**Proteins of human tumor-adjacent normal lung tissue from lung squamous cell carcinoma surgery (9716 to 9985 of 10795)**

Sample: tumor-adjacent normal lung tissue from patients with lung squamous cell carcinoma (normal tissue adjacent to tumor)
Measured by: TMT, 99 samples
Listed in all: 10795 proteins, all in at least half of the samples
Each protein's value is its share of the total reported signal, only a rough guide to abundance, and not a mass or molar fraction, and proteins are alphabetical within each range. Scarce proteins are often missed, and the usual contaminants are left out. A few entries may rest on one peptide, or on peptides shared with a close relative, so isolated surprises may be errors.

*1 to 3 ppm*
ABCC2, ATP-binding cassette sub-family C member 2 [Q92887]
ACBD7, Acyl-CoA-binding domain-containing protein 7 [Q8N6N7]
ADAMTS15, A disintegrin and metalloproteinase with thrombospondin motifs 15 [Q8TE58]
ADAMTS8, A disintegrin and metalloproteinase with thrombospondin motifs 8 [Q9UP79]
ADAMTSL1, ADAMTS-like protein 1 [Q8N6G6]
AEBP2, Zinc finger protein AEBP2 [Q6ZN18]
AMER1, APC membrane recruitment protein 1 [Q5JTC6]
ANKRD2, Ankyrin repeat domain-containing protein 2 [Q9GZV1]
ANKRD46, Ankyrin repeat domain-containing protein 46 [Q86W74]
AP3S2, AP-3 complex subunit sigma-2 [P59780]
APBA2, Amyloid-beta A4 precursor protein-binding family A member 2 [Q99767]
ARHGEF19, Rho guanine nucleotide exchange factor 19 [Q8IW93]
ARMC7, Armadillo repeat-containing protein 7 [Q9H6L4]
ARMCX5, Armadillo repeat-containing X-linked protein 5 [Q6P1M9]
ASB1, Ankyrin repeat and SOCS box protein 1 [Q9Y576]
ASB5, Ankyrin repeat and SOCS box protein 5 [Q8WWX0]
ASB7, Ankyrin repeat and SOCS box protein 7 [Q9H672]
ASDURF, ASNSD1 upstream open reading frame protein [L0R819]
ASTE1, Single-strand DNA endonuclease ASTE1 [Q2TB18]
C1orf43, Protein C1orf43 [Q9BWL3]
C2orf88, Small membrane A-kinase anchor protein [Q9BSF0]
C3AR1, C3a anaphylatoxin chemotactic receptor [Q16581]
C7orf57, Uncharacterized protein C7orf57 [Q8NEG2]
CAPSL, Calcyphosin-like protein [Q8WWF8]
CC2D2A, Coiled-coil and C2 domain-containing protein 2A [Q9P2K1]
CCR1, C-C chemokine receptor type 1 [P32246]
CD200R1, Cell surface glycoprotein CD200 receptor 1 [Q8TD46]
CDCA3, Cell division cycle-associated protein 3 [Q99618]
CDCA7L, Cell division cycle-associated 7-like protein [Q96GN5]
CDH2, Cadherin-2 [P19022]
CENPE, Centromere-associated protein E [Q02224]
CENPI, Centromere protein I [Q92674]
CFAP161, Cilia- and flagella-associated protein 161 [Q6P656]
CLEC12A, C-type lectin domain family 12 member A [Q5QGZ9]
CLEC2B, C-type lectin domain family 2 member B [Q92478]
CLEC5A, C-type lectin domain family 5 member A [Q9NY25]
CLSTN3, Calsyntenin-3 [Q9BQT9]
CMTM3, CKLF-like MARVEL transmembrane domain-containing protein 3 [Q96MX0]
COA1, Cytochrome c oxidase assembly factor 1 homolog [Q9GZY4]
COL9A2, Collagen alpha-2(IX) chain [Q14055]
CRYBB1, Beta-crystallin B1 [P53674]
DBH, Dopamine beta-hydroxylase [P09172]
DCAF12, DDB1- and CUL4-associated factor 12 [Q5T6F0]
DCLRE1C, Protein artemis [Q96SD1]
DGCR2, Integral membrane protein DGCR2/IDD [P98153]
DLG2, Disks large homolog 2 [Q15700]
DNAH11, Dynein axonemal heavy chain 11 [Q96DT5]
DNAI7, Dynein axonemal intermediate chain 7 [Q6TDU7]
DNAJC14, DnaJ homolog subfamily C member 14 [Q6Y2X3]
DOLPP1, Dolichyldiphosphatase 1 [Q86YN1]
DPEP1, Dipeptidase 1 [P16444]
DPEP2, Dipeptidase 2 [Q9H4A9]
DUSP1, Dual specificity protein phosphatase 1 [P28562]
DUSP9, Dual specificity protein phosphatase 9 [Q99956]
DYNLT4, Dynein light chain Tctex-type 4 [Q5JR98]
DZIP1L, Cilium assembly protein DZIP1L [Q8IYY4]
EGFLAM, Pikachurin [Q63HQ2]
ELF4, ETS-related transcription factor Elf-4 [Q99607]
EMP3, Epithelial membrane protein 3 [P54852]
ENSG00000205659
ENSG00000277734
EOMES, Eomesodermin homolog [O95936]
ERCC5, DNA excision repair protein ERCC-5 [P28715]
EVA1B, Protein eva-1 homolog B [Q9NVM1]
EXTL3, Exostosin-like 3 [O43909]
FAM20C, Extracellular serine/threonine protein kinase FAM20C [Q8IXL6]
FAM221A, Protein FAM221A [A4D161]
FAM43A, Protein FAM43A [Q8N2R8]
FAM83A, Protein FAM83A [Q86UY5]
FAM83C, Protein FAM83C [Q9BQN1]
FEM1A, Protein fem-1 homolog A [Q9BSK4]
FOXRED2, FAD-dependent oxidoreductase domain-containing protein 2 [Q8IWF2]
FPR2, N-formyl peptide receptor 2 [P25090]
FRS2, Fibroblast growth factor receptor substrate 2 [Q8WU20]
FZD10, Frizzled-10 [Q9ULW2]
GARNL3, GTPase-activating Rap/Ran-GAP domain-like protein 3 [Q5VVW2]
GBP3, Guanylate-binding protein 3 [Q9H0R5]
GKAP1, G kinase-anchoring protein 1 [Q5VSY0]
GLI2, Zinc finger protein GLI2 [P10070]
GLOD5, Glyoxalase domain-containing protein 5 [A6NK44]
GRAMD2A, GRAM domain-containing protein 2A [Q8IUY3]
GRAMD2B, GRAM domain-containing protein 2B [Q96HH9]
HBE1, Hemoglobin subunit epsilon [P02100]
HDAC11, Histone deacetylase 11 [Q96DB2]
HIVEP2, Transcription factor HIVEP2 [P31629]
HOXA5, Homeobox protein Hox-A5 [P20719]
IFFO2, Intermediate filament family orphan 2 [Q5TF58]
IFI27, Interferon alpha-inducible protein 27, mitochondrial [P40305]
IFT70A, Intraflagellar transport protein 70A [Q86WT1]
IKZF2, Zinc finger protein Helios [Q9UKS7]
IL1R1, Interleukin-1 receptor type 1 [P14778]
IL7R, Interleukin-7 receptor subunit alpha [P16871]
ITK, Tyrosine-protein kinase ITK/TSK [Q08881]
ITPRIPL2, Inositol 1,4,5-trisphosphate receptor-interacting protein-like 2 [Q3MIP1]
KAT2B, Histone acetyltransferase KAT2B [Q92831]
KBTBD6, Kelch repeat and BTB domain-containing protein 6 [Q86V97]
KIAA0753, Protein moonraker [Q2KHM9]
KIAA1328, Protein hinderin [Q86T90]
KIAA1958, Uncharacterized protein KIAA1958 [Q8N8K9]
KITLG, Kit ligand [P21583]
KLHDC8B, Kelch domain-containing protein 8B [Q8IXV7]
KLHL9, Kelch-like protein 9 [Q9P2J3]
LAYN, Layilin [Q6UX15]
LEF1, Lymphoid enhancer-binding factor 1 [Q9UJU2]
LMO2, Rhombotin-2 [P25791]
LRRC46, Leucine-rich repeat-containing protein 46 [Q96FV0]
MAGEB2, Melanoma-associated antigen B2 [O15479]
MCOLN1, Mucolipin-1 [Q9GZU1]
METTL21A, Protein N-lysine methyltransferase METTL21A [Q8WXB1]
MLH3, DNA mismatch repair protein Mlh3 [Q9UHC1]
MORC4, MORC family CW-type zinc finger protein 4 [Q8TE76]
MRM2, rRNA methyltransferase 2, mitochondrial [Q9UI43]
MSRB1, Methionine-R-sulfoxide reductase B1 [Q9NZV6]
MTRF1L, Peptide chain release factor 1-like, mitochondrial [Q9UGC7]
MTRFR, Mitochondrial translation release factor in rescue [Q9H3J6]
MYC, Myc proto-oncogene protein [P01106]
MYNN, Myoneurin [Q9NPC7]
NOCT, Nocturnin [Q9UK39]
NRAP, Nebulin-related-anchoring protein [Q86VF7]
NSD1, Histone-lysine N-methyltransferase, H3 lysine-36 specific [Q96L73]
PACC1, Proton-activated chloride channel [Q9H813]
PELI2, E3 ubiquitin-protein ligase pellino homolog 2 [Q9HAT8]
PER2, Period circadian protein homolog 2 [O15055]
PEX2, Peroxisome biogenesis factor 2 [P28328]
PGBD5, PiggyBac transposable element-derived protein 5 [Q8N414]
PHLDA2, Pleckstrin homology-like domain family A member 2 [Q53GA4]
PKMYT1, Membrane-associated tyrosine- and threonine-specific cdc2-inhibitory kinase [Q99640]
PLA2G1B, Phospholipase A2 [P04054]
PLA2R1, Secretory phospholipase A2 receptor [Q13018]
PLEKHJ1, Pleckstrin homology domain-containing family J member 1 [Q9NW61]
PLEKHM3, Pleckstrin homology domain-containing family M member 3 [Q6ZWE6]
POLR3GL, DNA-directed RNA polymerase III subunit RPC7-like [Q9BT43]
PORCN, Protein-serine O-palmitoleoyltransferase porcupine [Q9H237]
POU2F2, POU domain, class 2, transcription factor 2 [P09086]
PPFIA3, Liprin-alpha-3 [O75145]
PPM1J, Protein phosphatase 1J [Q5JR12]
PPP1R16A, Protein phosphatase 1 regulatory subunit 16A [Q96I34]
PPP1R16B, Protein phosphatase 1 regulatory inhibitor subunit 16B [Q96T49]
PTAFR, Platelet-activating factor receptor [P25105]
PUSL1, tRNA pseudouridine synthase-like 1 [Q8N0Z8]
PXYLP1, 2-phosphoxylose phosphatase 1 [Q8TE99]
PYGO1, Pygopus homolog 1 [Q9Y3Y4]
RAB40C, Ras-related protein Rab-40C [Q96S21]
RAD51AP1, RAD51-associated protein 1 [Q96B01]
RBM43, RNA-binding protein 43 [Q6ZSC3]
RFX7, DNA-binding protein RFX7 [Q2KHR2]
RHAG, Ammonium transporter Rh type A [Q02094]
RNF121, E3 ubiquitin ligase RNF121 [Q9H920]
RSAD2, S-adenosylmethionine-dependent nucleotide dehydratase RSAD2 [Q8WXG1]
S100PBP, S100P-binding protein [Q96BU1]
SALL2, Sal-like protein 2 [Q9Y467]
SDHAF1, Succinate dehydrogenase assembly factor 1, mitochondrial [A6NFY7]
SENP3, Sentrin-specific protease 3 [Q9H4L4]
SEZ6L2, Seizure 6-like protein 2 [Q6UXD5]
SH2B2, SH2B adapter protein 2 [O14492]
SH2D2A, SH2 domain-containing protein 2A [Q9NP31]
SHF, SH2 domain-containing adapter protein F [Q7M4L6]
SIRT7, NAD-dependent protein deacetylase sirtuin-7 [Q9NRC8]
SLC1A3, Excitatory amino acid transporter 1 [P43003]
SLC25A23, Mitochondrial adenyl nucleotide antiporter SLC25A23 [Q9BV35]
SLC25A32, Solute carrier family 25 member 32 [Q9H2D1]
SLC25A36, Solute carrier family 25 member 36 [Q96CQ1]
SLC37A3, Sugar phosphate exchanger 3 [Q8NCC5]
SLFN13, Schlafen family member 13 [Q68D06]
SMIM19, Small integral membrane protein 19 [Q96E16]
SNAPC4, snRNA-activating protein complex subunit 4 [Q5SXM2]
SPATA2L, Spermatogenesis-associated protein 2-like protein [Q8IUW3]
SYDE2, Rho GTPase-activating protein SYDE2 [Q5VT97]
TBKBP1, TANK-binding kinase 1-binding protein 1 [A7MCY6]
TCIM, Transcriptional and immune response regulator [Q9NR00]
TET3, Methylcytosine dioxygenase TET3 [O43151]
TEX30, Testis-expressed protein 30 [Q5JUR7]
TFAP2C, Transcription factor AP-2 gamma [Q92754]
TFPT, TCF3 fusion partner [P0C1Z6]
TLCD3A, TLC domain-containing protein 3A [Q8TBR7]
TLR1, Toll-like receptor 1 [Q15399]
TMEM126B, Complex I assembly factor TMEM126B, mitochondrial [Q8IUX1]
TMEM14C, Transmembrane protein 14C [Q9P0S9]
TMEM176B, Transmembrane protein 176B [Q3YBM2]
TMEM231, Transmembrane protein 231 [Q9H6L2]
TMEM39A, Transmembrane protein 39A [Q9NV64]
TMEM67, Meckelin [Q5HYA8]
TNFRSF6B, Tumor necrosis factor receptor superfamily member 6B [O95407]
TP53INP2, Tumor protein p53-inducible nuclear protein 2 [Q8IXH6]
TRAK1, Trafficking kinesin-binding protein 1 [Q9UPV9]
TRDMT1, tRNA (cytosine(38)-C(5))-methyltransferase [O14717]
TREML1, Trem-like transcript 1 protein [Q86YW5]
TUBB8, Tubulin beta-8 chain [Q3ZCM7]
UGT1A10, UDP-glucuronosyltransferase 1A10 [Q9HAW8]
USP35, Ubiquitin carboxyl-terminal hydrolase 35 [Q9P2H5]
USP9Y, Ubiquitin carboxyl-terminal hydrolase 9Y [O00507]
VPS9D1, VPS9 domain-containing protein 1 [Q9Y2B5]
WDR17, WD repeat-containing protein 17 [Q8IZU2]
WNT7B, Protein Wnt-7b [P56706]
WTIP, Wilms tumor protein 1-interacting protein [A6NIX2]
ZBTB24, Zinc finger and BTB domain-containing protein 24 [O43167]
ZDBF2, DBF4-type zinc finger-containing protein 2 [Q9HCK1]
ZFP3, Zinc finger protein 3 homolog [Q96NJ6]
ZKSCAN4, Zinc finger protein with KRAB and SCAN domains 4 [Q969J2]
ZMYND10, Zinc finger MYND domain-containing protein 10 [O75800]
ZNF410, Zinc finger protein 410 [Q86VK4]
ZNF436, Zinc finger protein 436 [Q9C0F3]
ZNF608, Zinc finger protein 608 [Q9ULD9]
ZSCAN31, Zinc finger and SCAN domain-containing protein 31 [Q96LW9]
ZSWIM9, Uncharacterized protein ZSWIM9 [Q86XI8]

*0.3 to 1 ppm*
ABCG2, Broad substrate specificity ATP-binding cassette transporter ABCG2 [Q9UNQ0]
AK8, Adenylate kinase 8 [Q96MA6]
ALKBH6, Probable RNA/DNA demethylase ALKBH6 [Q3KRA9]
AMN1, Protein AMN1 homolog [Q8IY45]
ARHGEF4, Rho guanine nucleotide exchange factor 4 [Q9NR80]
C14orf93, Uncharacterized protein C14orf93 [Q9H972]
CCNB2, G2/mitotic-specific cyclin-B2 [O95067]
CD1A, T-cell surface glycoprotein CD1a [P06126]
CDCA5, Sororin [Q96FF9]
CDYL2, Chromodomain Y-like protein 2 [Q8N8U2]
CENPM, Centromere protein M [Q9NSP4]
CILK1, Serine/threonine-protein kinase ICK [Q9UPZ9]
DOT1L, Histone-lysine N-methyltransferase, H3 lysine-79 specific [Q8TEK3]
DYRK1B, Dual specificity tyrosine-phosphorylation-regulated kinase 1B [Q9Y463]
ENKUR, Enkurin [Q8TC29]
ENSG00000263264
ENSG00000284691
ESCO1, N-acetyltransferase ESCO1 [Q5FWF5]
EURL, Protein EURL homolog [Q9NYK6]
FKBP1B, Peptidyl-prolyl cis-trans isomerase FKBP1B [P68106]
FKRP, Ribitol 5-phosphate transferase FKRP [Q9H9S5]
FRMD4B, FERM domain-containing protein 4B [Q9Y2L6]
GALNT18, Polypeptide N-acetylgalactosaminyltransferase 18 [Q6P9A2]
GAP43, Neuromodulin [P17677]
GSAP, Gamma-secretase-activating protein [A4D1B5]
IGLV1-50, Probable non-functional immunoglobulin lambda variable 1-50 [A0A075B6I6]
INSIG2, Insulin-induced gene 2 protein [Q9Y5U4]
KATNBL1, KATNB1-like protein 1 [Q9H079]
LAPTM4A, Lysosomal-associated transmembrane protein 4A [Q15012]
LPAR1, Lysophosphatidic acid receptor 1 [Q92633]
MELK, Maternal embryonic leucine zipper kinase [Q14680]
METTL25, Probable methyltransferase-like protein 25 [Q8N6Q8]
MFSD5, Molybdate-anion transporter [Q6N075]
MIPOL1, Mirror-image polydactyly gene 1 protein [Q8TD10]
MLLT3, Protein AF-9 [P42568]
MSANTD2, Myb/SANT-like DNA-binding domain-containing protein 2 [Q6P1R3]
MT1M, Metallothionein-1M [Q8N339]
NABP1, SOSS complex subunit B2 [Q96AH0]
NEK8, Serine/threonine-protein kinase Nek8 [Q86SG6]
PCP4, Calmodulin regulator protein PCP4 [P48539]
PEAK3, Protein PEAK3 [Q6ZS72]
PEMT, Phosphatidylethanolamine N-methyltransferase [Q9UBM1]
PKNOX2, Homeobox protein PKNOX2 [Q96KN3]
PLA2G2D, Group IID secretory phospholipase A2 [Q9UNK4]
PLEKHH3, Pleckstrin homology domain-containing family H member 3 [Q7Z736]
PRIMPOL, DNA-directed primase/polymerase protein [Q96LW4]
PRKX, cAMP-dependent protein kinase catalytic subunit PRKX [P51817]
RAB11A, Ras-related protein Rab-11A [P62491]
RBL1, Retinoblastoma-like protein 1 [P28749]
RFTN2, Raftlin-2 [Q52LD8]
RPS6KA2, Ribosomal protein S6 kinase alpha-2 [Q15349]
SLC9A8, Sodium/hydrogen exchanger 8 [Q9Y2E8]
SOCS6, Suppressor of cytokine signaling 6 [O14544]
SOX15, Transcription factor SOX-15 [O60248]
SPDL1, Protein Spindly [Q96EA4]
SPOP, Speckle-type POZ protein [O43791]
TAFAZZIN, Tafazzin [Q16635]
TCEAL2, Transcription elongation factor A protein-like 2 [Q9H3H9]
TGIF1, Homeobox protein TGIF1 [Q15583]
TTLL11, Tubulin polyglutamylase TTLL11 [Q8NHH1]
VHL, von Hippel-Lindau disease tumor suppressor [P40337]
WNT2B, Protein Wnt-2b [Q93097]
ZBTB48, Zinc finger and BTB domain-containing protein 48 [P10074]
ZNF277, Zinc finger protein 277 [Q9NRM2]
ZNF444, Zinc finger protein 444 [Q8N0Y2]